Chromatin-enriched proteome of early differentiated mouse embryonic stem cells (rows 1–232 of 4193)

Mouse embryonic stem cells were allowed to begin differentiating, which takes them out of pluripotency and toward early lineage commitment. The cells were then formaldehyde cross-linked. Chromatin was isolated by SDS and urea washes of nuclear pellets, the cross-links were reversed, and the proteins were measured by label-free mass spectrometry.

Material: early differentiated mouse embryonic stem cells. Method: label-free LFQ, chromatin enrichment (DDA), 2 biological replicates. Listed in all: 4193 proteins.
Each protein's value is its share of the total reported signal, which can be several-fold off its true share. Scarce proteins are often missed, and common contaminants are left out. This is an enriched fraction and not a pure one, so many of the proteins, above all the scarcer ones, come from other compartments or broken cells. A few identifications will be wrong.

H4c1 (Histone H4): 4.3%, usual location: nucleus and chromosome; Vim (Vimentin): 4.2%, usual location: cytoplasm and cytoskeleton; H2aj (Histone H2A.J): 2.5%, usual location: nucleus and chromosome; H2bc18/H2bc4/H2bc9/… (Histone H2B type 2-B): 2.1%, usual location: nucleus and chromosome; H1-2 (Histone H1.2): 1.3%, usual location: nucleus and chromosome; Ncl (Nucleolin): 1.2%, usual location: nucleus and nucleolus; H3c1 (Histone H3.1): 1%, usual location: nucleus and chromosome; Hnrnpk (Heterogeneous nuclear ribonucleoprotein K): 0.92%, usual location: cytoplasm and nucleus; Lmnb1 (Lamin-B1): 0.85%, usual location: nucleus; H2ax (Histone H2AX): 0.82%, usual location: nucleus and chromosome; Trim28 (Transcription intermediary factor 1-beta): 0.81%, usual location: nucleus; Npm1 (Nucleophosmin): 0.81%, usual location: nucleus and nucleolus; Hnrnpu (Heterogeneous nuclear ribonucleoprotein U): 0.75%, usual location: nucleus and chromosome.
Hnrnpm (Heterogeneous nuclear ribonucleoprotein M): 0.75%, usual location: nucleus; Hnrnpa2b1 (Heterogeneous nuclear ribonucleoproteins A2/B1): 0.75%, usual location: nucleus and nucleoplasm; Mybbp1a (Myb-binding protein 1A): 0.72%, usual location: nucleus and nucleolus; Ddx5 (Probable ATP-dependent RNA helicase DDX5): 0.69%, usual location: nucleus and nucleolus; Myh10 (Myosin-10): 0.64%, usual location: cell projection and lamellipodium; Hspa8 (Heat shock cognate 71 kDa protein): 0.64%, usual location: cytoplasm and melanosome; Hnrnpa1 (Heterogeneous nuclear ribonucleoprotein A1): 0.61%, usual location: nucleus and cytoplasm; Actg1 (Actin, cytoplasmic 2): 0.59%, usual location: cytoplasm and cytoskeleton; Top2a (DNA topoisomerase 2-alpha): 0.59%, usual location: cytoplasm and nucleus; Hsp90ab1 (Heat shock protein HSP 90-beta): 0.57%, usual location: cytoplasm and melanosome; Ppia (Peptidyl-prolyl cis-trans isomerase A): 0.55%, usual location: cytoplasm and secreted; Sfpq (Splicing factor, proline- and glutamine-rich): 0.55%, usual location: nucleus and cytoplasm; Ptbp1 (Polypyrimidine tract-binding protein 1): 0.52%, usual location: nucleus.
Hnrnpl (Heterogeneous nuclear ribonucleoprotein L): 0.51%; Gapdh (Glyceraldehyde-3-phosphate dehydrogenase): 0.5%, usual location: cytoplasm and cytosol; Hnrnpa3 (Heterogeneous nuclear ribonucleoprotein A3): 0.5%, usual location: nucleus; Nono (Non-POU domain-containing octamer-binding protein): 0.47%, usual location: nucleus and nucleolus; Dhx9 (ATP-dependent RNA helicase A): 0.46%, usual location: nucleus and nucleoplasm; Hnrnph1 (Heterogeneous nuclear ribonucleoprotein H): 0.44%, usual location: nucleus and nucleoplasm; Snrnp200 (U5 small nuclear ribonucleoprotein 200 kDa helicase): 0.44%, usual location: nucleus; Rps27a (Ubiquitin-ribosomal protein eS31 fusion protein): 0.44%, usual location: cytoplasm and nucleus; Prpf8 (Pre-mRNA-processing-splicing factor 8): 0.42%, usual location: nucleus; Parp1 (Poly [ADP-ribose] polymerase): 0.42%; Flna (Filamin-A): 0.42%, usual location: cytoplasm and cell cortex; Tpr (Nucleoprotein TPR): 0.41%; H1-5 (Histone H1.5): 0.39%, usual location: nucleus and chromosome.
Eef1a1 (Elongation factor 1-alpha 1): 0.39%, usual location: cytoplasm and nucleus; Matr3 (Matrin-3): 0.37%, usual location: nucleus; H1-1 (Histone H1.1): 0.37%, usual location: nucleus and chromosome; Hmgb1 (High mobility group protein B1): 0.36%, usual location: nucleus and cytoplasm; G5E8M2: 0.35%; Ddx21 (Nucleolar RNA helicase 2): 0.35%, usual location: nucleus and nucleolus; Numa1 (Nuclear mitotic apparatus protein 1): 0.34%, usual location: nucleus and nucleoplasm; Cltc (Clathrin heavy chain 1): 0.34%, usual location: cytoplasmic vesicle membrane and membrane; Hnrnpc (Heterogeneous nuclear ribonucleoproteins C1/C2): 0.34%, usual location: nucleus; Hmgb2 (High mobility group protein B2): 0.33%, usual location: nucleus and chromosome; Sf3b1 (Splicing factor 3B subunit 1): 0.3%, usual location: nucleus; Chd4 (Chromodomain-helicase-DNA-binding protein 4): 0.3%, usual location: nucleus and cytoplasm; Tuba1b (Tubulin alpha-1B chain): 0.28%, usual location: cytoplasm and cytoskeleton.
Mcm3 (DNA replication licensing factor MCM3): 0.27%, usual location: nucleus and chromosome; Nes (Nestin): 0.26%; Khsrp (Far upstream element-binding protein 2): 0.26%, usual location: nucleus and cytoplasm; H2az2/H2az1 (Histone H2A.V): 0.26%, usual location: nucleus and chromosome; Mcm5 (DNA replication licensing factor MCM5): 0.25%, usual location: nucleus and chromosome; H1-4 (Histone H1.4): 0.25%, usual location: nucleus and chromosome; Nup205 (MKIAA0225 protein): 0.25%; Hnrnpf (Heterogeneous nuclear ribonucleoprotein F): 0.25%, usual location: nucleus and nucleoplasm; Ranbp2 (E3 SUMO-protein ligase RanBP2): 0.25%, usual location: nucleus and nuclear pore complex; Mcm6 (DNA replication licensing factor MCM6): 0.25%, usual location: nucleus and chromosome; Ddx17 (Probable ATP-dependent RNA helicase DDX17): 0.24%, usual location: nucleus and nucleolus; Eno1 (Alpha-enolase): 0.24%, usual location: cytoplasm and cell membrane; Hsp90aa1 (Heat shock protein HSP 90-alpha): 0.23%, usual location: nucleus and cytoplasm.
Msh6 (DNA mismatch repair protein Msh6): 0.23%, usual location: nucleus and chromosome; Mki67 (Proliferation marker protein Ki-67): 0.23%, usual location: chromosome and nucleus; Eftud2 (116 kDa U5 small nuclear ribonucleoprotein component): 0.23%, usual location: nucleus; Srrm2 (Serine/arginine repetitive matrix protein 2): 0.23%, usual location: nucleus; Rcc2 (Protein RCC2): 0.23%, usual location: nucleus and nucleolus; Tkt (Transketolase): 0.22%; Smarca5 (SWI/SNF-related matrix-associated actin-dependent regulator of chromatin subfamily A member 5): 0.22%, usual location: nucleus and chromosome; Tubb4b/Tubb4a (Tubulin beta-4B chain): 0.22%, usual location: cytoplasm and cytoskeleton; Mcm2 (DNA replication licensing factor MCM2): 0.22%, usual location: nucleus and chromosome; Supt16h (FACT complex subunit SPT16): 0.21%, usual location: nucleus and chromosome; Rbmxl1 (RNA binding motif protein, X-linked-like-1): 0.21%, usual location: nucleus; Srsf1 (Serine/arginine-rich splicing factor 1): 0.21%, usual location: cytoplasm and nucleus; Eif4a3 (Eukaryotic initiation factor 4A-III): 0.21%, usual location: nucleus and cytoplasm.
Ahnak (AHNAK nucleoprotein): 0.21%; Top1 (DNA topoisomerase 1): 0.2%, usual location: nucleus and nucleolus; Fus (RNA-binding protein FUS): 0.2%, usual location: nucleus; Lmna (Prelamin-A/C): 0.2%, usual location: nucleus and nucleoplasm; Fubp1 (Far upstream element-binding protein 1): 0.2%; Fbn2 (Fibrillin-2): 0.2%, usual location: secreted and extracellular space; Plec (Plectin): 0.2%, usual location: cytoplasm and cytoskeleton; Ilf3 (Interleukin enhancer-binding factor 3): 0.19%, usual location: nucleus and nucleolus; Mcm7 (DNA replication licensing factor MCM7): 0.19%, usual location: nucleus and chromosome; Rif1 (Telomere-associated protein RIF1): 0.19%, usual location: nucleus and chromosome; Sptan1 (Spectrin alpha chain, non-erythrocytic 1): 0.19%, usual location: cytoplasm and cytoskeleton; Hnrnpd (Heterogeneous nuclear ribonucleoprotein D0): 0.19%, usual location: nucleus and cytoplasm; Rbm14 (RNA-binding protein 14): 0.18%, usual location: nucleus and nucleolus.
Hnrnpab (Heterogeneous nuclear ribonucleoprotein A/B): 0.18%, usual location: nucleus and cytoplasm; Myh9 (Myosin-9): 0.18%, usual location: cytoplasm and cytoskeleton; Nop56 (Nucleolar protein 56): 0.18%, usual location: nucleus and nucleolus; Smc3 (Structural maintenance of chromosomes protein 3): 0.18%, usual location: nucleus and chromosome; U2af2 (Splicing factor U2AF 65 kDa subunit): 0.17%, usual location: nucleus; Smc1a (Structural maintenance of chromosomes protein 1A): 0.17%, usual location: nucleus and chromosome; U2af1 (Splicing factor U2AF 35 kDa subunit): 0.17%, usual location: nucleus; Macroh2a2 (Core histone macro-H2A.2): 0.17%, usual location: nucleus and chromosome; Macroh2a1 (Core histone macro-H2A.1): 0.17%, usual location: nucleus and chromosome; Pdcd11 (Protein RRP5 homolog): 0.17%, usual location: nucleus and nucleolus; Gtf2i (General transcription factor II-I): 0.17%, usual location: cytoplasm and nucleus; Xpo1 (Exportin-1): 0.17%, usual location: cytoplasm and nucleus; Sptbn1 (Spectrin beta chain, non-erythrocytic 1): 0.17%, usual location: cytoplasm and cytoskeleton.
Msh2 (DNA mismatch repair protein Msh2): 0.17%, usual location: nucleus and chromosome; Nop58 (Nucleolar protein 58): 0.17%, usual location: nucleus and nucleolus; Mdn1 (Midasin): 0.16%; Smarcc1 (SWI/SNF complex subunit SMARCC1): 0.16%, usual location: nucleus and cytoplasm; Dync1h1 (Cytoplasmic dynein 1 heavy chain 1): 0.16%, usual location: cytoplasm and cytoskeleton; Mcm4 (DNA replication licensing factor MCM4): 0.16%, usual location: nucleus and chromosome; Rsl1d1 (Ribosomal L1 domain-containing protein 1): 0.16%, usual location: nucleus and nucleolus; Tln1 (Talin-1): 0.16%, usual location: cell projection and ruffle membrane; Sf3b2 (Splicing factor 3B subunit 2): 0.16%, usual location: nucleus; Dhx15 (ATP-dependent RNA helicase DHX15): 0.16%, usual location: nucleus and nucleolus; Pkm (Pyruvate kinase PKM): 0.16%, usual location: cytoplasm and nucleus; Flnb (Filamin-B): 0.15%, usual location: cytoplasm and cell cortex; Pcbp1 (Poly(rC)-binding protein 1): 0.15%, usual location: nucleus and cytoplasm.
Tardbp (TAR DNA-binding protein 43): 0.15%, usual location: nucleus and cytoplasm; Cbx3 (Chromobox protein homolog 3): 0.15%, usual location: nucleus; Dnmt1 (DNA (cytosine-5)-methyltransferase 1): 0.15%, usual location: nucleus and cytoplasm; Ssrp1 (FACT complex subunit SSRP1): 0.15%, usual location: nucleus and chromosome; Ywhae (14-3-3 protein epsilon): 0.15%, usual location: nucleus and cytoplasm; Ahcy (Adenosylhomocysteinase): 0.14%, usual location: cytoplasm and melanosome; Pcbp2 (Poly(rC)-binding protein 2): 0.14%, usual location: nucleus and cytoplasm; Srsf6 (Serine/arginine-rich splicing factor 6): 0.14%, usual location: nucleus; Hspa4 (Heat shock 70 kDa protein 4): 0.14%, usual location: cytoplasm; Ran (GTP-binding nuclear protein Ran): 0.14%, usual location: nucleus and cytoplasm; Eef2 (Elongation factor 2): 0.14%, usual location: cytoplasm and nucleus; Ddx39a (ATP-dependent RNA helicase DDX39A): 0.14%, usual location: nucleus and cytoplasm; Prpf19 (Pre-mRNA-processing factor 19): 0.14%, usual location: nucleus and nucleoplasm.
Prmt1 (Protein arginine N-methyltransferase 1): 0.13%, usual location: nucleus and nucleoplasm; Fbn1 (Fibrillin-1): 0.13%, usual location: secreted and extracellular space; H1-3 (Histone H1.3): 0.13%, usual location: nucleus and chromosome; Rbm39 (RNA-binding protein 39): 0.13%, usual location: nucleus; Prdx1 (Peroxiredoxin-1): 0.13%, usual location: cytoplasm; Hnrnpr (Heterogeneous nuclear ribonucleoprotein Q): 0.13%; Cse1l (Exportin-2): 0.13%, usual location: cytoplasm and nucleus; Psip1 (PC4 and SFRS1-interacting protein): 0.13%, usual location: nucleus; Tmpo (Lamina-associated polypeptide 2, isoforms alpha/zeta): 0.13%, usual location: nucleus and chromosome; Eif4a1 (Eukaryotic initiation factor 4A-I): 0.13%, usual location: cytoplasm and perinuclear region; Vcp (Transitional endoplasmic reticulum ATPase): 0.13%, usual location: cytoplasm and cytosol; Smarca4 (SWI/SNF-related matrix-associated actin-dependent regulator of chromatin subfamily A member 4): 0.13%, usual location: nucleus; Set (Protein SET): 0.13%, usual location: cytoplasm and cytosol.
Nop2 (28S rRNA (cytosine-C(5))-methyltransferase): 0.13%, usual location: nucleus and nucleolus; Thrap3 (Thyroid hormone receptor-associated protein 3): 0.13%, usual location: nucleus and nucleoplasm; Srrt (Serrate RNA effector molecule homolog): 0.12%, usual location: nucleus and nucleoplasm; Fasn (Fatty acid synthase): 0.12%, usual location: cytoplasm and melanosome; Nasp (Nuclear autoantigenic sperm protein): 0.12%, usual location: cytoplasm and nucleus; Fbl (rRNA 2'-O-methyltransferase fibrillarin): 0.12%, usual location: nucleus and nucleolus; Ubtf (Nucleolar transcription factor 1): 0.12%, usual location: nucleus and nucleolus; Hp1bp3 (Heterochromatin protein 1-binding protein 3): 0.12%, usual location: nucleus and chromosome; Srsf7 (Serine/arginine-rich splicing factor 7): 0.12%, usual location: nucleus and cytoplasm; Hnrnpul2 (Heterogeneous nuclear ribonucleoprotein U-like protein 2): 0.12%, usual location: nucleus; Bclaf1 (Bcl-2-associated transcription factor 1): 0.12%, usual location: cytoplasm and nucleus; H1-0 (Histone H1.0): 0.12%, usual location: nucleus and chromosome; Pgk1 (Phosphoglycerate kinase 1): 0.12%, usual location: cytoplasm and cytosol.
Nat10 (RNA cytidine acetyltransferase): 0.12%, usual location: nucleus and nucleolus; Sf3a1 (Splicing factor 3A subunit 1): 0.11%, usual location: nucleus; Acly (ATP-citrate synthase): 0.11%, usual location: cytoplasm and cytosol; Acin1 (Apoptotic chromatin condensation inducer in the nucleus): 0.11%, usual location: nucleus and nucleoplasm; Lama1 (Laminin subunit alpha-1): 0.11%, usual location: secreted and extracellular space; Cdc5l (Cell division cycle 5-like protein): 0.11%, usual location: nucleus and cytoplasm; Tubb5 (Tubulin beta-5 chain): 0.11%, usual location: cytoplasm and cytoskeleton; Srsf2 (Serine/arginine-rich splicing factor 2): 0.11%, usual location: nucleus and nucleoplasm; Hspg2 (Basement membrane-specific heparan sulfate proteoglycan core protein): 0.11%, usual location: secreted and extracellular space; Lbr (Delta(14)-sterol reductase LBR): 0.11%, usual location: nucleus and cytoplasm; Heatr1 (HEAT repeat-containing protein 1): 0.11%; Sf3b3 (Splicing factor 3B subunit 3): 0.11%, usual location: nucleus; Sf1 (Splicing factor 1): 0.11%, usual location: nucleus.
Raly (RNA-binding protein Raly): 0.11%, usual location: nucleus; Anp32a (Acidic leucine-rich nuclear phosphoprotein 32 family member A): 0.11%, usual location: nucleus and cytoplasm; Son (Protein SON): 0.11%, usual location: nucleus; Ruvbl1 (RuvB-like 1): 0.11%, usual location: nucleus and nucleoplasm; Hcfc1 (Host cell factor 1): 0.11%, usual location: nucleus and cytoplasm; Hnrnpa0 (Heterogeneous nuclear ribonucleoprotein A0): 0.11%, usual location: nucleus; Lmnb2 (Lamin-B2): 0.11%, usual location: nucleus; Smc2 (Structural maintenance of chromosomes protein 2): 0.11%, usual location: nucleus and cytoplasm; Nup93 (Nuclear pore complex protein Nup93): 0.11%, usual location: nucleus and nuclear pore complex; Srsf3 (Serine/arginine-rich splicing factor 3): 0.11%, usual location: nucleus and cytoplasm; Ckb (Creatine kinase B-type): 0.11%, usual location: cytoplasm and cytosol; Pds5b (Sister chromatid cohesion protein PDS5 homolog B): 0.11%, usual location: nucleus; U2surp (U2 snRNP-associated SURP motif-containing protein): 0.1%, usual location: nucleus.
Ddx46 (Probable ATP-dependent RNA helicase DDX46): 0.1%, usual location: nucleus and cajal body; Kpnb1 (Importin subunit beta-1): 0.1%, usual location: cytoplasm and nucleus; Utp20 (Small subunit processome component 20 homolog): 0.1%, usual location: nucleus and nucleolus; Hdgf (Hepatoma-derived growth factor): 0.1%, usual location: nucleus and cytoplasm; Uba1 (Ubiquitin-like modifier-activating enzyme 1): 0.1%, usual location: cytoplasm and mitochondrion; Tcerg1 (Transcription elongation regulator 1): 0.1%, usual location: nucleus; Ssb (Lupus La protein homolog): 0.1%, usual location: nucleus; Stip1 (Stress-induced-phosphoprotein 1): 0.1%, usual location: cytoplasm and nucleus; Nup153 (Nuclear pore complex protein Nup153): 0.1%, usual location: nucleus and nuclear pore complex; Prpf6 (Pre-mRNA-processing factor 6): 0.099%, usual location: nucleus and nucleoplasm; Erh (Enhancer of rudimentary homolog): 0.099%, usual location: nucleus; Hdac1 (Histone deacetylase 1): 0.098%, usual location: nucleus; Cand1 (Cullin-associated NEDD8-dissociated protein 1): 0.098%, usual location: cytoplasm and nucleus.
Cbx5 (Chromobox protein homolog 5): 0.098%, usual location: nucleus and chromosome; Elavl1 (ELAV-like protein 1): 0.097%, usual location: cytoplasm and nucleus; Tcof1 (Treacle protein): 0.097%, usual location: nucleus and nucleolus; Top2b (DNA topoisomerase 2-beta): 0.097%, usual location: nucleus and nucleolus; Pfn1 (Profilin-1): 0.097%, usual location: cytoplasm and cytoskeleton; Pcna (Proliferating cell nuclear antigen): 0.095%, usual location: nucleus; Fubp3 (Far upstream element (FUSE) binding protein 3): 0.095%; Myef2 (Myelin expression factor 2): 0.095%, usual location: nucleus; Nup155 (Nuclear pore complex protein Nup155): 0.094%, usual location: nucleus and nuclear pore complex; Supt6h (Transcription elongation factor SPT6): 0.093%, usual location: nucleus; Supt5h (Transcription elongation factor SPT5): 0.093%, usual location: nucleus; Tra2b (Transformer-2 protein homolog beta): 0.093%, usual location: nucleus; Ruvbl2 (RuvB-like 2): 0.093%, usual location: nucleus and nucleoplasm.
Trip12 (E3 ubiquitin-protein ligase TRIP12): 0.092%, usual location: nucleus and nucleoplasm; Rrp12 (RRP12-like protein): 0.092%, usual location: nucleus and nucleolus; Tcea1 (Transcription elongation factor A protein 1): 0.091%, usual location: nucleus; Ewsr1 (RNA-binding protein EWS): 0.091%, usual location: nucleus and cytoplasm; Polr2a (DNA-directed RNA polymerase II subunit RPB1): 0.09%, usual location: nucleus and cytoplasm; Nolc1 (Nucleolar and coiled-body phosphoprotein 1): 0.089%, usual location: nucleus and nucleolus; Rpl7a (Large ribosomal subunit protein eL8): 0.089%, usual location: cytoplasm; Lig1 (DNA ligase 1): 0.088%, usual location: nucleus; Pds5a (Sister chromatid cohesion protein PDS5 homolog A): 0.088%, usual location: nucleus; Rbbp7 (Histone-binding protein RBBP7): 0.088%, usual location: nucleus; Ddx23 (Probable ATP-dependent RNA helicase DDX23): 0.088%; Fabp7 (Fatty acid-binding protein, brain): 0.087%, usual location: cytoplasm; Gnl3 (Guanine nucleotide-binding protein-like 3): 0.087%, usual location: nucleus and nucleolus.
Rbm25 (RNA-binding protein 25): 0.086%, usual location: nucleus and cytoplasm; Cul4b (Cullin-4B): 0.086%, usual location: cytoplasm and nucleus; Arid1a (AT-rich interactive domain-containing protein 1A): 0.086%, usual location: nucleus; Pelp1 (Proline-, glutamic acid- and leucine-rich protein 1): 0.086%, usual location: nucleus and nucleolus; Cald1 (Caldesmon 1): 0.086%; Flnc (Filamin-C): 0.085%, usual location: cytoplasm and membrane; Sart1 (U4/U6.U5 tri-snRNP-associated protein 1): 0.085%, usual location: nucleus; Cpsf6 (Cleavage and polyadenylation specificity factor subunit 6): 0.084%, usual location: nucleus and nucleoplasm; Snw1 (SNW domain-containing protein 1): 0.084%, usual location: nucleus; Ppp1ca (Serine/threonine-protein phosphatase PP1-alpha catalytic subunit): 0.083%, usual location: cytoplasm and nucleus; Ddx42 (ATP-dependent RNA helicase DDX42): 0.083%, usual location: cytoplasm and nucleus.

Histones, nucleolin, TRIM28, lamin B1 and hnRNPs dominate, as expected for a chromatin fraction. Vimentin ranks almost level with histone H4, and non-muscle myosin-10, filamin A and cytoplasmic actin are also prominent. These are intermediate-filament and actin cytoskeleton proteins that differentiating cells make in large amounts and that co-purify with cross-linked nuclei.